**CD72 (B-cell differentiation antigen CD72) in Homo sapiens**

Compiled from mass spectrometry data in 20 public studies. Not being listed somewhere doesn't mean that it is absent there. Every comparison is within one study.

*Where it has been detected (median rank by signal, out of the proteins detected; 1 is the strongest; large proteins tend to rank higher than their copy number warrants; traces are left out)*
- B cells [rank 1500 of 4400 (2 studies, 1300 to 1700)]
- OCI-Ly1 cells [rank 2300 of 7900 (1 study)]
- naive B cells [rank 1600 of 3300 (2 studies, 1300 to 1900)]
- pleura [rank 2500 of 5500 (1 study)]
- SEM cells [rank 3000 of 8100 (1 study)]
- RS4;11 cells [rank 2600 of 5800 (1 study)]
- tonsil [rank 2600 of 5000 (1 study)]
- Burkitt lymphoma tumor [rank 2600 of 4900 (1 study)]
- spleen [rank 2200 of 3200 (1 study)]
- JeKo-1 cells [rank 3500 of 5500 (1 study)]
- Ramos cells [rank 4000 of 6700 (2 studies, 3600 to 4500)]

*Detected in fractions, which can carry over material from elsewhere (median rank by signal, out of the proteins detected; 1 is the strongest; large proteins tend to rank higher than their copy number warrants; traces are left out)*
- TOM-1 cells, cell surface [rank 50 of 2300 (1 study)]
- KOPN-8 cells, cell surface [rank 76 of 2100 (1 study)]
- SEM cells, cell surface [rank 98 of 2400 (1 study)]
- B-ALL cell lines, cell surface [rank 57 of 750 (1 study)]
- BEL-1 cells, cell surface [rank 160 of 2300 (1 study)]
- SUP-B15 cells, cell surface [rank 170 of 2300 (1 study)]
- RS4;11 cells, cell surface [rank 410 of 2600 (1 study)]
- REH cells, cell surface [rank 440 of 2300 (1 study)]
- BV-173 cells, cell surface [rank 610 of 2500 (1 study)]

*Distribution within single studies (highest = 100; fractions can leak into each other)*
- TOM-1 cells cell surface 100, SEM cells cell surface 57, KOPN-8 cells cell surface 49, SUP-B15 cells cell surface 23, down to EBV B lymphoblastoid cells cell surface 1
- RS4;11 cells 100, MM1 cells 17
- MHH-CALL-2 cells 100, 380 cells 97, COG-LL-355h cells 83, KOPN-8 cells 78, down to Jurkat cells 9

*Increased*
- human OCI-Ly18 diffuse large B cell lymphoma cells; EZH2 inhibitor vs DMSO: 1.6x (n=4)
- human OCI-Ly18 diffuse large B cell lymphoma cells; DOT1L inhibitor plus EZH2 inhibitor vs DMSO: 1.8x (n=4)
- human OCI-Ly8 diffuse large B cell lymphoma cells; DOT1L inhibitor plus EZH2 inhibitor vs DMSO: 1.6x (n=4)

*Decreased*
- primary B cells isolated from human peripheral blood and cultured; EBV infection (2 days) vs uninfected: 2x (n=3)
- primary B cells isolated from human peripheral blood and cultured; EBV infection (4 days) vs uninfected: 3.7x (n=3)
- primary B cells isolated from human peripheral blood and cultured; EBV infection (7 days) vs uninfected: 3.4x (n=3)
- primary B cells isolated from human peripheral blood and cultured; EBV infection (14 days) vs uninfected: 4.9x (n=3)
- primary B cells isolated from human peripheral blood and cultured; EBV infection (28 days) vs uninfected: 6.5x (n=3)
- primary chronic lymphocytic leukemia B cells from peripheral blood of patients, cultured ex vivo; 48 h after BCR stimulation vs before stimulation: 3.2x (n=6)
- human JeKo-1 mantle cell lymphoma cells with CRISPR activation; CTL019 CAR-T cells (3 days) vs no CAR-T cells, non-targeting control: 5.8x (n=3)

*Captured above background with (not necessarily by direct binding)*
- KMT2A-rearranged B-cell precursor acute lymphoblastic leukemia patient-derived xenograft cells isolated from spleens of NSG mice; surface biotinylation pull-down vs non-biotinylated control: quantified only in Biotinylated (n=11)

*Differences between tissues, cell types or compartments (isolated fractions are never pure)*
- Homo sapiens cell surface; RS4;11 B-ALL cells vs EBV B lymphoblastoid cells: 18x higher (n=3)

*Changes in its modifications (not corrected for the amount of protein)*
- S73 phosphorylation (P21854): human BL-2 Burkitt lymphoma cells; 30 min anti-IgM stimulation vs unstimulated, both with DMSO solvent: 2.2x higher (n=2)
- S79 phosphorylation (P21854): human BL-2 Burkitt lymphoma cells; 30 min anti-IgM stimulation vs unstimulated, both with DMSO solvent: 1.4x higher (n=2)
- Y7 tyrosine phosphorylation (P21854): human TMD8 B-cell lymphoma cells; CSK inhibitor (15 min) vs DMSO: 1.8x higher (n=3)
- Y7 tyrosine phosphorylation (P21854): human TMD8 B-cell lymphoma cells; CSK inhibitor (120 min) vs DMSO: 2.6x higher (n=3)